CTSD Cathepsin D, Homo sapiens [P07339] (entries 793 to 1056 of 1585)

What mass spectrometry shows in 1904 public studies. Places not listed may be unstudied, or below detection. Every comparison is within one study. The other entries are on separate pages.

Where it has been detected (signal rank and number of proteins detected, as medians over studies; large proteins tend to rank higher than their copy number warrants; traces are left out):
UM-UC-3 cells; #710 of 4100 (2 studies, 420 to 1000)
exhaled breath condensate; #180 of 270 (1 study)
BeWo b30 cells; #700 of 4000 (1 study)
regulatory T cells; #620 of 3100 (1 study)
Huh7 xenograft tumor (Homo sapiens with Mus musculus); #740 of 4400 (1 study)
AC16 cells (Homo sapiens with Severe acute respiratory syndrome coronavirus 2); #750 of 4400 (1 study)
MSTO-211H spheroids; #220 of 360 (1 study)
K562 cells; #880 of 5900 (23 studies, middle half 690 to 1300)
synovial fluid; #230 of 400 (2 studies, 220 to 240)
SIG-M5 cells; #870 of 5800 (1 study)
skeletal muscle organoids; #340 of 920 (1 study)
bronchoalveolar lavage fluid (Homo sapiens with Severe acute respiratory syndrome coronavirus 2); #310 of 720 (1 study)
embryoid bodies; #970 of 7200 (1 study)
neutrophils; #610 of 2900 (5 studies, 31 to 830)
HEK293T cells; #840 of 5400 (44 studies, middle half 630 to 1100)
peripheral blood mononuclear cells; #880 of 5900 (5 studies, 240 to 990)
SiHa cells (Homo sapiens with Human papillomavirus type 16); #720 of 3900 (1 study)
T-REx-293 cells; #970 of 7100 (2 studies, 800 to 1100)
U1 cells (Homo sapiens with Human immunodeficiency virus 1); #930 of 6400 (1 study)
activated CD4+ T cells; #680 of 3400 (1 study)
HCT116 cells; #850 of 5300 (31 studies, middle half 740 to 1300)
MOLT-4 cells; #870 of 5600 (2 studies, 710 to 1000)
stool; #230 of 370 (1 study)
drain fluid; #460 of 1500 (1 study)
A549-ACE2 cells (Homo sapiens with Severe acute respiratory syndrome coronavirus 2); #910 of 5700 (3 studies, 760 to 980)
A549-ACE2 cells (Homo sapiens with Severe acute respiratory syndrome-related coronavirus); #910 of 5700 (1 study)
KBM-7 cells; #1100 of 7500 (1 study)
blood serum; #270 of 500 (6 studies, 170 to 350)
embryo; #420 of 1200 (1 study)
sperm; #770 of 4000 (7 studies, 370 to 1600)
blastocyst; #920 of 5800 (1 study)
UT-7 cells; #930 of 5900 (1 study)
muscle-tendon tissue; #670 of 3000 (1 study)
HFE cells; #500 of 1700 (1 study)
NCI-H929 cells; #1100 of 8500 (1 study)
teratoma; #720 of 3400 (1 study)
PC-3 and PC-3M cells; #630 of 2600 (1 study)
iPSC-derived neural stem cells (Homo sapiens with Dengue virus); #480 of 1500 (1 study)
HUVEC-CS cells; #960 of 5900 (1 study)
gingival epithelial cells; #420 of 1100 (1 study)
spinal cord; #360 of 820 (1 study)
Ewing sarcoma xenograft tumors (Homo sapiens with Mus musculus); #930 of 5600 (1 study)
KARPAS-45 cells; #730 of 3400 (1 study)
inner annulus fibrosus; #400 of 970 (1 study)
OVCAR-8 cells; #1000 of 6000 (3 studies, 690 to 1000)
HCT-15 cells; #990 of 5900 (2 studies, 620 to 1400)
uterosacral ligament; #380 of 870 (1 study)
vertebral bone; #240 of 360 (1 study)
brain capillary; #260 of 390 (1 study)
follicular fluid; #410 of 980 (1 study)
surgical drain fluid; #540 of 1700 (1 study)
ME-1 cells; #990 of 5800 (1 study)
ovarian clear cell carcinoma cells; #1000 of 6100 (1 study)
SK-N-BE(2) cells (Homo sapiens with Human alphaherpesvirus 3); #990 of 5600 (1 study)
OECM-1 cells; #1100 of 6700 (1 study)
SK-N-BE(2)-C cells; #920 of 4700 (1 study)
diffuse intrinsic pontine glioma cells; #690 of 2600 (1 study)
epithelial cells; #720 of 2900 (1 study)
A1847 cells; #900 of 4400 (1 study)
platelets; #760 of 3100 (7 studies, 290 to 1300)
memory T cells; #1000 of 5500 (1 study)
municipal wastewater influent (microbial community with Homo sapiens); #1300 of 9000 (1 study)
ES-2 cells; #960 of 4800 (1 study)
naive T cells; #1000 of 5400 (1 study)
OCI-AML5 cells; #1100 of 5900 (1 study)
cerebral arteries; #290 of 430 (1 study)
saliva (microbial community with Homo sapiens); #490 of 1200 (2 studies, 200 to 790)
1BR3-hTERT cells; #1200 of 7400 (1 study)
RD cells (Homo sapiens with Enterovirus A71); #720 of 2600 (1 study)
H4 neuroglioma cells; #840 of 3500 (1 study)
OCI-AML3 cells; #940 of 4300 (3 studies, 870 to 1100)
blood platelets; #730 of 2600 (4 studies, 530 to 1000)
Expi293F cells; #850 of 3400 (1 study)
MKL-1 cells (Homo sapiens with Merkel cell polyomavirus); #920 of 3900 (1 study)
RKO cells; #1000 of 4700 (8 studies, middle half 560 to 1200)
bone marrow reticulocytes; #620 of 1700 (1 study)
Flp-In T-REx 293 cells; #1400 of 8300 (1 study)
blood plasma; #360 of 580 (12 studies, middle half 290 to 410)
ERα-CALUX cells; #1000 of 4700 (1 study)
HEL92.1.7 cells; #1100 of 5800 (1 study)
type 1 skeletal muscle fibers; #660 of 1900 (1 study)
GP2d cells; #1200 of 6200 (1 study)
inner foreskin; #370 of 580 (1 study)
IMR-32 cells; #860 of 3200 (1 study)
OV231 cells; #1300 of 7200 (1 study)
D283 Med cells; #1500 of 9600 (1 study)
outer foreskin; #390 of 600 (1 study)
subplate; #450 of 830 (1 study)
THP-1 cells (Homo sapiens with Semliki Forest virus); #1100 of 4900 (1 study)
naive B cells; #920 of 3300 (2 studies, 120 to 1700)
iPSC-derived neural stem cells; #620 of 1500 (1 study)
bone marrow-derived mesenchymal stromal cells; #420 of 650 (1 study)
iPSC-derived neural stem cells (Homo sapiens with Zika virus); #640 of 1500 (1 study)
SD-1 cells; #1200 of 5700 (1 study)
brain parenchyma; #400 of 570 (1 study)
HPB-ALL cells; #950 of 3200 (1 study)
NCI-H1650 cells; #970 of 3300 (1 study)
lateral ganglionic eminence; #470 of 770 (1 study)
NBL-S cells; #1100 of 3900 (1 study)
striatum; #500 of 840 (1 study)
NP/inner annulus fibrosus; #540 of 990 (1 study)
RS4;11 cells; #1300 of 5800 (1 study)
NLF cells; #1000 of 3600 (1 study)
medial ganglionic eminence; #480 of 760 (1 study)
KM12L4a cells; #1300 of 5600 (1 study)
nucleus pulposus; #510 of 830 (1 study)
H1688 cells; #820 of 2200 (1 study)
MKN cells; #840 of 2200 (1 study)
feces (microbial community with Homo sapiens); #1000 of 3000 (1 study)
chronic lymphocytic leukemia cells; #1200 of 3800 (3 studies, 860 to 1500)
143B cells; #1300 of 4500 (1 study)
leukocytes; #570 of 880 (1 study)
SET-2 cells; #1500 of 5900 (1 study)
Ramos cells; #1500 of 5500 (4 studies, 830 to 2400)
OCI-Ly1 cells; #1900 of 7900 (1 study)
lens; #670 of 980 (1 study)
HMy2.C1R cells; #1900 of 7700 (1 study)
JeKo-1 cells; #1700 of 5500 (1 study)
intervertebral disc; #850 of 1400 (1 study)
type 2 skeletal muscle fibers; #1000 of 1900 (1 study)
CHME3 cells; #1400 of 3800 (1 study)
MKN45 cells; #1100 of 2400 (1 study)
RC-K8 cells; #2100 of 7800 (1 study)
SU-DIPGXIII cells; #1200 of 2600 (1 study)
NALM-6 cells; #2200 of 8100 (1 study)
HEK293T cells (Homo sapiens with Severe acute respiratory syndrome coronavirus 2); #1800 of 5200 (1 study)
SiHa cells; #960 of 1400 (1 study)
SEM cells; #2400 of 8100 (1 study)
RPMI-8226 cells; #1900 of 4900 (3 studies, 320 to 2500)
Mast97 cells; #2600 of 8700 (1 study)
lymphoblastoid cells; #1700 of 3600 (2 studies, 1600 to 1800)
KCNR cells; #2600 of 8700 (1 study)
imBMEP-A cells; #1700 of 3500 (1 study)
AMO-1 cells; #1900 of 3900 (2 studies, 1700 to 2100)
MAST109 cells; #2900 of 8700 (1 study)
SUP-T1 cells; #1600 of 2700 (2 studies, 1200 to 2100)
JJN-3 cells; #2900 of 8400 (1 study)
dental plaque (microbial community with Homo sapiens); #1700 of 2500 (1 study)
TIG-3 cells; #4200 of 6700 (1 study)

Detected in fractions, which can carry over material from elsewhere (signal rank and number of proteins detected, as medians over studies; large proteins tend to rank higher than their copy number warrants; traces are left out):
A549 cells, late endosomes (Homo sapiens with Influenza A virus); #2 of 7200 (1 study)
H3255 cells, culture medium; #1 of 840 (1 study)
MHCC97L cells, culture medium; #3 of 1100 (1 study)
IMR-90 cells, lysosomes; #5 of 1300 (1 study)
A549 cells, early endosomes (Homo sapiens with Influenza A virus); #13 of 7400 (1 study)
substantia nigra, neuromelanin granules; #7 of 1800 (1 study)
Capan-2 cells, culture medium; #4 of 560 (1 study)
retinal pigment epithelium, mitochondria-enriched fraction; #13 of 4100 (1 study)
nasal epithelial cells, mucus; #15 of 4000 (1 study)
ARPE-19 cells, late endosomes; #14 of 2400 (1 study)
U937-derived macrophages, culture medium; #4 of 180 (1 study)
HaCaT cells, culture medium; #11 of 1100 (3 studies, 4 to 25)
MCF-7 cells, extracellular vesicles; #16 of 2100 (3 studies, 10 to 71)
bronchial epithelial cells, mucus; #23 of 4000 (1 study)
MIA PaCa-2 cells, culture medium; #19 of 2500 (3 studies, 2 to 60)
BxPC-3 cells, culture medium; #20 of 2600 (1 study)
metastatic melanoma tissue, extracellular vesicles; #32 of 6000 (1 study)
MDA-MB-231 cells, culture medium; #20 of 2300 (4 studies, 4 to 94)
HT-29 cells, culture medium; #20 of 2200 (1 study)
ARPE-19 cells, early endosomes; #23 of 2600 (1 study)
engineered vascular tissue, soluble extract; #46 of 8100 (1 study)
breast cancer cell lines, culture medium; #20 of 1500 (1 study)
DiFi cells, supermeres; #18 of 1100 (2 studies, 15 to 22)
pancreatic ductal adenocarcinoma cells, secretome; #33 of 3100 (1 study)
lung, soluble fraction; #31 of 2300 (1 study)
hippocampus, RIPA buffer extract; #43 of 4200 (1 study)
circulating angiogenic cells, culture medium; #23 of 1100 (1 study)
NCI-H358 tumoroids, extracellular matrix extract; #35 of 2500 (1 study)
HCC4018 cells, culture medium; #28 of 1500 (1 study)
HPDE H6c7 cells, culture medium; #17 of 510 (1 study)
K562 cells, mitochondria insoluble fraction; #43 of 2700 (1 study)
IGR37 cells, insoluble secretome fraction; #19 of 420 (1 study)
retina, RIPA buffer extract; #65 of 4600 (1 study)
engineered vascular tissue, ECM-enriched extract (guanidine); #86 of 7800 (1 study)
colorectal cancer organoids, culture medium; #59 of 3700 (1 study)
H1975 cells, culture medium; #34 of 1200 (1 study)
substantia nigra pars compacta, neuromelanin granules; #35 of 1200 (1 study)
bronchial epithelial cells, apical secretome; #23 of 500 (1 study)
MCF7 cells, membrane and organelle fraction; #46 of 1800 (1 study)
vitreous humor, depleted of abundant proteins; #16 of 210 (1 study)
LS1034 cells, culture medium; #85 of 5700 (1 study)
MDA-MB-468 cells, culture medium; #57 of 2400 (1 study)
A431 cells, culture medium; #40 of 1100 (1 study)
angular gyrus, Sarkosyl-soluble fraction; #80 of 4000 (1 study)
H2228 cells, culture medium; #46 of 1300 (1 study)
pancreatic cancer cell lines, culture medium; #70 of 2900 (2 studies, 28 to 110)
COLO 205 cells, culture medium; #61 of 2200 (1 study)
HepG2 cells, mitochondria; #53 of 1700 (1 study)
liver, low-speed pellet; #78 of 3600 (1 study)
LN-18 cells, culture medium; #30 of 510 (1 study)
PANC-1 cells, culture medium; #53 of 1600 (3 studies, 4 to 110)
A549 cells, culture medium; #50 of 1400 (3 studies, 33 to 65)
colorectal cancer cell lines, culture medium; #85 of 4100 (1 study)
retina, lysis buffer extract; #90 of 4400 (1 study)
Caco-2 cells, culture medium; #64 of 2100 (2 studies, 37 to 90)
RKO cells, culture medium; #66 of 2200 (1 study)
lung, insoluble fraction; #57 of 1400 (1 study)
T47D cells, mitochondria; #72 of 2100 (1 study)
ARPE-19 cells, extracellular vesicles; #67 of 1700 (1 study)
LoVo cells, culture medium; #75 of 2100 (1 study)
HNSCC cell lines, culture medium; #90 of 3000 (1 study)
foreskin fibroblasts, cytoplasm; #130 of 5900 (1 study)
lung, extracellular vesicles; #75 of 1800 (1 study)
MDA-MB-231 cells, extracellular vesicles; #62 of 1200 (3 studies, 44 to 240)
AsPC-1 cells, culture medium; #66 of 1300 (1 study)
PLB-985 cells, extracellular vesicles (Homo sapiens with Aspergillus fumigatus); #72 of 1500 (1 study)
PLB-985 cells, extracellular vesicles; #72 of 1500 (1 study)
liver, microsomes; #120 of 3800 (1 study)
HT-29 cells, extracellular vesicles; #95 of 2300 (1 study)
glioblastoma cells, mitochondria-associated membranes; #170 of 7500 (1 study)
bronchoalveolar lavage fluid, depleted of abundant proteins; #69 of 1200 (2 studies, 45 to 93)
aqueous humor, depleted of abundant proteins; #46 of 530 (1 study)
hTERT-RPE1 cells, culture medium; #47 of 540 (1 study)
U2OS cells, mitochondrial membranes; #120 of 3600 (1 study)
MCF7 cells, nucleus; #67 of 980 (1 study)
adipocytes, mitochondria; #96 of 2000 (1 study)
3D bone model, culture medium; #100 of 2300 (1 study)
NALM-6 cells, SMA-resistant membranes; #53 of 580 (1 study)
JEG-3 cells, extracellular vesicles; #89 of 1600 (1 study)
THP-1 macrophages, lipid droplets; #90 of 1600 (1 study)
Huh7 cells, culture medium; #87 of 1400 (1 study)
BEAS-2B cells, cytoplasm; #140 of 3800 (1 study)
MDA-MB-231 cells, perchloric acid-soluble fraction; #55 of 540 (1 study)
MCF-7 cells, culture medium; #57 of 580 (1 study)
myotubes, culture medium; #120 of 2500 (1 study)
JEG-3 cells, extracellular vesicles (Homo sapiens with Zika virus); #96 of 1600 (1 study)
keratinocytes, culture medium; #90 of 1400 (2 studies, 17 to 160)
HEK293F cells, microsomes; #140 of 3500 (1 study)
liver, RIPA-soluble fraction; #120 of 2200 (1 study)
SW480 cells, culture medium; #150 of 3700 (2 studies, 43 to 260)
T98G cells, culture medium; #54 of 450 (1 study)
liver, S9 fraction; #75 of 850 (1 study)
HepG2 cells, culture medium; #88 of 1100 (1 study)
HepaRG cells, culture medium; #42 of 260 (1 study)
MDA-MB-231 cells, membranes; #180 of 4300 (1 study)
16HBE14o- cells, extracellular vesicles; #79 of 830 (1 study)
SH-SY5Y cells, mitochondria; #150 of 3000 (1 study)
urine, extracellular vesicles; #110 of 1500 (9 studies, middle half 95 to 250)
HPDE cells, culture medium; #120 of 2000 (1 study)
PC-3 cells, membranes; #190 of 4600 (1 study)
adipocytes, culture medium; #110 of 1600 (1 study)
THP-1 macrophages, culture medium; #98 of 1200 (3 studies, 87 to 170)
RPE-1 cells, culture medium; #33 of 130 (1 study)
musculoskeletal amyloidoma, Congo red-positive regions; #47 of 260 (1 study)
LN-229 cells, culture medium; #41 of 200 (1 study)
SH-SY5Y cells, plasma membrane; #200 of 4600 (1 study)
skin, amyloid fibril extract; #130 of 1900 (1 study)
glomerulus, cellular fraction; #140 of 2300 (1 study)
kidney tubulointerstitium, cellular fraction; #130 of 2000 (1 study)
vascular smooth muscle cells, extracellular vesicles; #190 of 3900 (1 study)
spinal microtissues, culture medium; #89 of 830 (1 study)
SUIT-2 cells, culture medium; #130 of 1900 (1 study)
WI-26 fibroblasts, culture medium; #140 of 2000 (1 study)
SK-N-BE(2)-C cells, plasma membrane; #220 of 4900 (1 study)
KM12L4a cells, culture medium; #170 of 2700 (1 study)
adipose-derived stem cells, culture medium; #84 of 700 (1 study)
gastric mucus, mucus; #100 of 970 (1 study)
carotid atherosclerotic plaque, extracellular vesicles; #100 of 980 (2 studies, 98 to 100)
amniotic epithelial cells, culture medium; #100 of 890 (1 study)
osteochondral explant culture medium, culture medium; #71 of 450 (1 study)
MDA-MB-231 cells, cytosol; #220 of 4200 (1 study)
LN-308 cells, culture medium; #110 of 1100 (1 study)
NB-EBC1 cells, plasma membrane; #240 of 5000 (1 study)
cerebral cortex, synaptoneurosomes; #250 of 5400 (1 study)
substantia nigra, synaptosomes; #110 of 1100 (1 study)